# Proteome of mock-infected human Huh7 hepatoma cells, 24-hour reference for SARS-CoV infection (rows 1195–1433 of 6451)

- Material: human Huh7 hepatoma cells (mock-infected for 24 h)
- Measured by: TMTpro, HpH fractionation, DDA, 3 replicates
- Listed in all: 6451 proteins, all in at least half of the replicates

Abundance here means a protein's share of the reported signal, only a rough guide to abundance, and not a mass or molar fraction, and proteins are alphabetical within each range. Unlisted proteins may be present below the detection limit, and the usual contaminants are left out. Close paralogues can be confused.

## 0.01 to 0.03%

| Symbol | Name |
| --- | --- |
| ABAT | 4-aminobutyrate aminotransferase, mitochondrial |
| ABHD10 | Palmitoyl-protein thioesterase ABHD10, mitochondrial |
| ACAA1 | 3-ketoacyl-CoA thiolase, peroxisomal |
| ACBD5 | Acyl-CoA-binding domain-containing protein 5 |
| ACO1 | Cytoplasmic aconitate hydratase |
| ACOT9 | Acyl-coenzyme A thioesterase 9, mitochondrial |
| ACOX1 | Peroxisomal acyl-coenzyme A oxidase 1 |
| ACSL1 | Long-chain-fatty-acid--CoA ligase 1 |
| ACTR3 | Actin-related protein 3 |
| ADD3 | Gamma-adducin |
| ADNP | Activity-dependent neuroprotector homeobox protein |
| ADSL | Adenylosuccinate lyase |
| ADSS2 | Adenylosuccinate synthetase isozyme 2 |
| AGK | Acylglycerol kinase, mitochondrial |
| AGMAT | Guanidino acid hydrolase, mitochondrial |
| AGT | Angiotensinogen |
| AIP | AH receptor-interacting protein |
| AKAP1 | A-kinase anchor protein 1, mitochondrial |
| ANLN | Anillin |
| ANP32A | Acidic leucine-rich nuclear phosphoprotein 32 family member A |
| ANXA11 | Annexin A11 |
| APEH | Acylamino-acid-releasing enzyme |
| APRT | Adenine phosphoribosyltransferase |
| AQR | RNA helicase aquarius |
| ARG1 | Arginase-1 |
| ARID1A | AT-rich interactive domain-containing protein 1A |
| ARL8B | ADP-ribosylation factor-like protein 8B |
| ARPC3 | Actin-related protein 2/3 complex subunit 3 |
| ASGR1 | Asialoglycoprotein receptor 1 |
| ASS1 | Argininosuccinate synthase |
| ATP2B2 | Plasma membrane calcium-transporting ATPase 2 |
| AUP1 | Lipid droplet-regulating VLDL assembly factor AUP1 |
| BAG2 | BAG family molecular chaperone regulator 2 |
| BAZ1B | Tyrosine-protein kinase BAZ1B |
| BOD1L1 | Biorientation of chromosomes in cell division protein 1-like 1 |
| BPHL | Serine hydrolase BPHL |
| BUB3 | Mitotic checkpoint protein BUB3 |
| CAD | Multifunctional protein CAD |
| CCDC124 | Coiled-coil domain-containing protein 124 |
| CDC73 | Parafibromin |
| CDV3 | Protein CDV3 homolog |
| CHAMP1 | Chromosome alignment-maintaining phosphoprotein 1 |
| CHERP | Calcium homeostasis endoplasmic reticulum protein |
| CISD2 | CDGSH iron-sulfur domain-containing protein 2 |
| CLPB | Mitochondrial disaggregase |
| CNDP2 | Cytosolic non-specific dipeptidase |
| COPE | Coatomer subunit epsilon |
| CPNE1 | Copine-1 |
| CPS1 | Carbamoyl-phosphate synthase [ammonia], mitochondrial |
| CPSF3 | Cleavage and polyadenylation specificity factor subunit 3 |
| CPSF6 | Cleavage and polyadenylation specificity factor subunit 6 |
| CPVL | Probable serine carboxypeptidase CPVL |
| CRAT | Carnitine O-acetyltransferase |
| CSNK2A2 | Casein kinase II subunit alpha' |
| CSTF3 | Cleavage stimulation factor subunit 3 |
| CTSZ | Cathepsin Z |
| CUL4B | Cullin-4B |
| CYC1 | Cytochrome c1, heme protein, mitochondrial |
| CYFIP1 | Cytoplasmic FMR1-interacting protein 1 |
| DAG1 | Dystroglycan 1 |
| DBI | Acyl-CoA-binding protein |
| DDAH2 | Putative hydrolase DDAH2 |
| DDX47 | Probable ATP-dependent RNA helicase DDX47 |
| DHRS7 | Dehydrogenase/reductase SDR family member 7 |
| DIP2B | Disco-interacting protein 2 homolog B |
| DIS3 | Exosome complex exonuclease RRP44 |
| DRG1 | Developmentally-regulated GTP-binding protein 1 |
| DYNLL1 | Dynein light chain 1, cytoplasmic |
| EGFR | Epidermal growth factor receptor |
| EIF2A | Eukaryotic translation initiation factor 2A |
| EIF3F | Eukaryotic translation initiation factor 3 subunit F |
| EIF3J | Eukaryotic translation initiation factor 3 subunit J |
| EIF3M | Eukaryotic translation initiation factor 3 subunit M |
| EIF4A2 | Eukaryotic initiation factor 4A-II |
| EIF4H | Eukaryotic translation initiation factor 4H |
| ENPP1 | Ectonucleotide pyrophosphatase/phosphodiesterase family member 1 |
| ENTPD5 | Nucleoside diphosphate phosphatase ENTPD5 |
| EPHA2 | Ephrin type-A receptor 2 |
| ESF1 | ESF1 homolog |
| ESYT2 | Extended synaptotagmin-2 |
| F11R | Junctional adhesion molecule A |
| FAM3C | Protein FAM3C |
| FANCD2 | Fanconi anemia group D2 protein |
| FKBP11 | Peptidyl-prolyl cis-trans isomerase FKBP11 |
| FKBP2 | Peptidyl-prolyl cis-trans isomerase FKBP2 |
| FKBP9 | Peptidyl-prolyl cis-trans isomerase FKBP9 |
| G3BP2 | Ras GTPase-activating protein-binding protein 2 |
| GAPVD1 | GTPase-activating protein and VPS9 domain-containing protein 1 |
| GBA1 | Lysosomal acid glucosylceramidase |
| GGCX | Vitamin K-dependent gamma-carboxylase |
| GLOD4 | Glyoxalase domain-containing protein 4 |
| GLS | Glutaminase kidney isoform, mitochondrial |
| GMDS | GDP-mannose 4,6 dehydratase |
| GNAS | Guanine nucleotide-binding protein G(s) subunit alpha isoforms XLas |
| GNPDA1 | Glucosamine-6-phosphate deaminase 1 |
| GOLGA3 | Golgin subfamily A member 3 |
| GORASP2 | Golgi reassembly-stacking protein 2 |
| GPKOW | G-patch domain and KOW motifs-containing protein |
| GSPT1 | Eukaryotic peptide chain release factor GTP-binding subunit ERF3A |
| GUSB | Beta-glucuronidase |
| H6PD | GDH/6PGL endoplasmic bifunctional protein |
| HACD2 | Very-long-chain (3R)-3-hydroxyacyl-CoA dehydratase 2 |
| HARS2 | Histidine--tRNA ligase, mitochondrial |
| HDHD5 | Haloacid dehalogenase-like hydrolase domain-containing 5 |
| HEBP1 | Heme-binding protein 1 |
| HECTD1 | E3 ubiquitin-protein ligase HECTD1 |
| HM13 | Signal peptide peptidase |
| HMGN2 | Non-histone chromosomal protein HMG-17 |
| HNMT | Histamine N-methyltransferase |
| HTATSF1 | 17S U2 SnRNP complex component HTATSF1 |
| IDI1 | Isopentenyl-diphosphate Delta-isomerase 1 |
| IKBIP | Inhibitor of nuclear factor kappa-B kinase-interacting protein |
| IPO7 | Importin-7 |
| ITGA1 | Integrin alpha-1 |
| ITGA2 | Integrin alpha-2 |
| KIF13B | Kinesin-like protein KIF13B |
| KIF21A | Kinesin-like protein KIF21A |
| LACTB | Serine beta-lactamase-like protein LACTB, mitochondrial |
| LARP7 | La-related protein 7 |
| LARS2 | Leucine--tRNA ligase, mitochondrial |
| LIN28B | Protein lin-28 homolog B |
| LSM8 | U6 snRNA-associated Sm-like protein LSm8 |
| MIA2 | Melanoma inhibitory activity protein 2 |
| MIX23 | Protein MIX23 |
| MRPS9 | Small ribosomal subunit protein uS9m |
| MTX2 | Metaxin-2 |
| MYO1D | Unconventional myosin-Id |
| NAPA | Alpha-soluble NSF attachment protein |
| NDC1 | Nucleoporin NDC1 |
| NDRG1 | Protein NDRG1 |
| NDUFA6 | NADH dehydrogenase [ubiquinone] 1 alpha subcomplex subunit 6 |
| NFKB1 | Nuclear factor NF-kappa-B p105 subunit |
| NMT1 | Glycylpeptide N-tetradecanoyltransferase 1 |
| NOC3L | Nucleolar complex protein 3 homolog |
| NOL11 | Nucleolar protein 11 |
| NOP14 | Nucleolar protein 14 |
| NPLOC4 | Nuclear protein localization protein 4 homolog |
| NPTN | Neuroplastin |
| NUCB1 | Nucleobindin-1 |
| NUP50 | Nuclear pore complex protein Nup50 |
| NUP62 | Nuclear pore glycoprotein p62 |
| NUP85 | Nuclear pore complex protein Nup85 |
| NXF1 | Nuclear RNA export factor 1 |
| PABPN1 | Polyadenylate-binding protein 2 |
| PALM2AKAP2 | PALM2-AKAP2 fusion protein |
| PBK | Lymphokine-activated killer T-cell-originated protein kinase |
| PBRM1 | Protein polybromo-1 |
| PDCD5 | Programmed cell death protein 5 |
| PDHX | Pyruvate dehydrogenase protein X component, mitochondrial |
| PELP1 | Proline-, glutamic acid- and leucine-rich protein 1 |
| PGM2 | Phosphopentomutase |
| PGM3 | Phosphoacetylglucosamine mutase |
| PHF3 | PHD finger protein 3 |
| PICALM | Phosphatidylinositol-binding clathrin assembly protein |
| PIGT | GPI-anchor transamidase component PIGT |
| PITPNB | Phosphatidylinositol transfer protein beta isoform |
| PLBD2 | Putative phospholipase B-like 2 |
| PLD1 | Phospholipase D1 |
| PLXNB2 | Plexin-B2 |
| PNP | Purine nucleoside phosphorylase |
| PPIF | Peptidyl-prolyl cis-trans isomerase F, mitochondrial |
| PPP5C | Serine/threonine-protein phosphatase 5 |
| PPP6C | Serine/threonine-protein phosphatase 6 catalytic subunit |
| PREP | Prolyl endopeptidase |
| PROX1 | Prospero homeobox protein 1 |
| PSAP | Prosaposin |
| PSMB4 | Proteasome subunit beta type-4 |
| PSMB6 | Proteasome subunit beta type-6 |
| PSMD4 | 26S proteasome non-ATPase regulatory subunit 4 |
| PSMD5 | 26S proteasome non-ATPase regulatory subunit 5 |
| PSMD8 | 26S proteasome non-ATPase regulatory subunit 8 |
| PSPH | Phosphoserine phosphatase |
| PTCD3 | Small ribosomal subunit protein mS39 |
| PTGES3 | Prostaglandin E synthase 3 |
| PTPN23 | Tyrosine-protein phosphatase non-receptor type 23 |
| QDPR | Dihydropteridine reductase |
| QNG1 | Queuosine 5'-phosphate N-glycosylase/hydrolase |
| RAB10 | Ras-related protein Rab-10 |
| RAD21 | Double-strand-break repair protein rad21 homolog |
| RAE1 | mRNA export factor RAE1 |
| RALA | Ras-related protein Ral-A |
| RB1 | Retinoblastoma-associated protein |
| RBM12B | RNA-binding protein 12B |
| RBM15 | RNA-binding protein 15 |
| RBM26 | RNA-binding protein 26 |
| RCN2 | Reticulocalbin-2 |
| RFC1 | Replication factor C subunit 1 |
| RNF40 | E3 ubiquitin-protein ligase BRE1B |
| RNMT | mRNA cap guanine-N(7) methyltransferase |
| RNPEP | Aminopeptidase B |
| RO60 | RNA-binding protein RO60 |
| RPAP3 | RNA polymerase II-associated protein 3 |
| RPL14 | Large ribosomal subunit protein eL14 |
| SAMM50 | Sorting and assembly machinery component 50 homolog |
| SCD | Stearoyl-CoA desaturase |
| SFN | 14-3-3 protein sigma |
| SHTN1 | Shootin-1 |
| SKP1 | S-phase kinase-associated protein 1 |
| SLC12A2 | Solute carrier family 12 member 2 |
| SLC16A1 | Monocarboxylate transporter 1 |
| SPATS2L | SPATS2-like protein |
| SPCS2 | Signal peptidase complex subunit 2 |
| SRI | Sorcin |
| SRRM1 | Serine/arginine repetitive matrix protein 1 |
| SRSF2 | Serine/arginine-rich splicing factor 2 |
| STRN3 | Striatin-3 |
| STT3B | Dolichyl-diphosphooligosaccharide--protein glycosyltransferase subunit STT3B |
| STX18 | Syntaxin-18 |
| SUGT1 | Protein SGT1 homolog |
| SUN2 | SUN domain-containing protein 2 |
| TACC1 | Transforming acidic coiled-coil-containing protein 1 |
| TCEA1 | Transcription elongation factor A protein 1 |
| THOP1 | Thimet oligopeptidase |
| TIAL1 | Nucleolysin TIAR |
| TMA7 | Translation machinery-associated protein 7 |
| TMED2 | Transmembrane emp24 domain-containing protein 2 |
| TMED4 | Transmembrane emp24 domain-containing protein 4 |
| TNPO1 | Transportin-1 |
| TNPO3 | Transportin-3 |
| TOMM34 | Mitochondrial import receptor subunit TOM34 |
| TPD52L2 | Tumor protein D54 |
| TPX2 | Targeting protein for Xklp2 |
| TRIM25 | E3 ubiquitin/ISG15 ligase TRIM25 |
| TRIP10 | Cdc42-interacting protein 4 |
| TST | Thiosulfate sulfurtransferase |
| TTLL12 | Tubulin--tyrosine ligase-like protein 12 |
| UQCRFS1 | Cytochrome b-c1 complex subunit Rieske, mitochondrial |
| USP39 | Ubiquitin carboxyl-terminal hydrolase 39 |
| VBP1 | Prefoldin subunit 3 |
| WBP11 | WW domain-binding protein 11 |
| WDR12 | Ribosome biogenesis protein WDR12 |
| WDR82 | WD repeat-containing protein 82 |
| WNK1 | Serine/threonine-protein kinase WNK1 |
| XPO5 | Exportin-5 |
| YKT6 | Synaptobrevin homolog YKT6 |
| YWHAH | 14-3-3 protein eta |
| ZHX2 | Zinc fingers and homeoboxes protein 2 |
| ZNF326 | DBIRD complex subunit ZNF326 |
| ZYX | Zyxin |